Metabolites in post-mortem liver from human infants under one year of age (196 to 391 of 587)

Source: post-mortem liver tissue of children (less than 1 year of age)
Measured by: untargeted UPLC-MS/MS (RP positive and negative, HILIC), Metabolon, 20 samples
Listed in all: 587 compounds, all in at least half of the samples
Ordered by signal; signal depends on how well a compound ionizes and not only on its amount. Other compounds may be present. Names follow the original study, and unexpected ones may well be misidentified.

PC P-16:0/20:4 (tentative)
LacCer 18:1;O2/16:0
2-Hydroxybutyric acid or 2-Hydroxyisobutyric acid
LPC 18:2
MG 14:0
PE P-16:0/18:1 (tentative)
2-Oxoglutaric acid
N-Acetylserine
Adenine
5-Hydroxylysine
N6-Succinyladenosine
1-Methylimidazoleacetic acid
Sarcosine
Lanthionine
gamma-Glutamyl-epsilon-lysine
gamma-Carboxyglutamic acid
Kynurenic acid
2-Hydroxypalmitic acid
13-HODE or 9-HODE
N-Monomethylarginine
Pyridoxal: found in 18 of 20
LPE 18:2 (tentative): found in 19 of 20
SM 41:2;O2 (tentative)
Phenylacetylglutamine
3-Methylhistidine
LPI 20:4 (tentative)
N-Acetylaspartic acid
LPS 18:0 (tentative)
Guanidoacetic acid
Glycocholic acid
2-Hydroxyglutaric acid
Homoarginine
Pseudouridine
C-Glycosyltryptophan
Glycylleucine
3-Methylglutarylcarnitine: found in 18 of 20
SM 39:1;O2 (tentative)
N-Methylpipecolic acid
CAR 18:2 (tentative)
5'-Methylthioadenosine
SM 34:1;O2 (tentative)
SM 38:2;O2 (tentative)
Riboflavin
Imidazolelactic acid
Phytosphingosine
Adenosine
SM 35:1;O2
Arabonic acid or Xylonic acid
AMP
CAR 5:0
3'-AMP
LPE 20:4 (tentative): found in 17 of 20
HexCer 18:1;O2/16:0
PI 18:0/20:4
S-Adenosylhomocysteine
3-Hydroxyisovalerylcarnitine
PS 16:0_18:1
FA 22:2
N-Acetylputrescine
FA 10:0
PE P-18:0/18:1
LPI 16:0 (tentative)
LPC 16:1 (tentative)
beta-Guanidinopropionic acid: found in 16 of 20
1-Methylhistamine: found in 19 of 20
Histidylalanine
3-(4-Hydroxyphenyl)lactic acid
Prolylglycine
Argininosuccinic acid
N-Acetylhistidine
LPC 20:4 (tentative): found in 19 of 20
3-Hydroxy-3-methylglutaric acid
gamma-Glutamylhistidine
Glycylvaline
FA 19:0
Glycochenodeoxycholic acid
gamma-Glutamylglycine: found in 19 of 20
LPE 18:0 (tentative)
Oleamide
3-Methyladipoylcarnitine: found in 19 of 20
Ethylmalonic acid
5-Methylcytidine
Xanthosine
Caffeine: found in 15 of 20
Succinylcarnitine
PC P-16:0/18:1 (tentative)
Guanidinosuccinic acid
N2,N2-Dimethylguanosine
Thiamine
2-Hydroxystearic acid
12-Hydroxyoleic acid: found in 17 of 20
Palmitoyl ethanolamide
4-Hydroxybutyric acid
Histamine: found in 19 of 20
Sulfate (tentative)
Isovalerylcarnitine
Diglycerol
4-Pyridoxic acid
MG 20:4: found in 19 of 20
Maltotriose
Arabitol or Xylitol
gamma-Glutamylvaline: found in 19 of 20
Cholest-4-en-3-one
gamma-Glutamylleucine
4-Guanidinobutanoic acid
Cytidine: found in 17 of 20
N1-Methyl-2-pyridone-5-carboxamide
Phe-Ala
CDP-choline: found in 19 of 20
Glycerophosphoglycerol
Oxalic acid
Oleoyl ethanolamide
Ribitol
Leucylglutamine (tentative): found in 19 of 20
Alanylleucine: found in 19 of 20
FA 22:3: found in 14 of 20
LPC 16:0 (tentative)
CAR 14:0
Pyridoxamine 5'-phosphate
Tyrosylglycine: found in 18 of 20
CAR 6:0;DC
3-Hydroxybutyric acid
Stearoyl ethanolamide
Hippuric acid
Betaine aldehyde
5-HETE: found in 14 of 20
trans-Urocanic acid
N-Acetyl-D-mannosamine 6-phosphate
FA 12:1
Mannose: found in 19 of 20
Glutaric acid
Homocysteine
Orotic acid
CAR 3:0;DC
Biliverdin
Lys-Leu: found in 17 of 20
Picolinic acid
S-Adenosylmethionine: found in 18 of 20
Imidazolepropionic acid: found in 19 of 20
Ribose: found in 19 of 20
Anthranilic acid
PE P-18:0/18:2 (tentative): found in 16 of 20
1-Pyrroline-5-carboxylic acid: found in 19 of 20
S-Carboxymethylcysteine
8,9-DiHETrE: found in 19 of 20
Cysteine-glutathione disulfide: found in 15 of 20
Nicotinic acid: found in 15 of 20
Glycerophosphoinositol (tentative)
gamma-Tocopherol or beta-Tocopherol: found in 15 of 20
7-Hydroxycholesterol
1,5-Anhydroglucitol: found in 19 of 20
Pelargonic acid: found in 19 of 20
N-Methylproline: found in 18 of 20
Valylleucine: found in 19 of 20
Formiminoglutamic acid
LPS 18:1: found in 17 of 20
Homocitrulline
17-Methylstearic acid
5-KETE: found in 12 of 20
N-Acetylalanine
N-Acetylglucosaminylasparagine
Butyrylglycine
LPS 16:0 (tentative)
4-Hydroxyglutamic acid
N-Acetylthreonine
3'-UMP
N-Acetylneuraminic acid
Taurocholic acid sulfate
Maleic acid
Methyl glucopyranoside: found in 18 of 20
Pterin: found in 19 of 20
Phenol sulfate
Carnosine
PG 16:0_18:1: found in 19 of 20
N-Acetylglutamine
PE P-16:0/18:2 (tentative)
LPG 18:1 (tentative): found in 13 of 20
4-Androsten-3beta,17beta-diol disulfate: found in 18 of 20
5,6-DiHETrE
CDP-ethanolamine
MG 22:6: found in 19 of 20
12,13-DiHOME: found in 18 of 20
Tartaric acid
N1,N12-Diacetylspermine: found in 17 of 20
N-Acetylmethionine: found in 19 of 20
N-Acetylglutamic acid
MG 20:3
LPI 18:2 (tentative): found in 15 of 20
gamma-Glutamylphenylalanine: found in 19 of 20
CAR 5:1
3'-GMP
Cysteinesulfinic acid
Imidazoleacetic acid
N-Acetylarginine
N-alpha-Acetylornithine
9,10-DiHOME: found in 18 of 20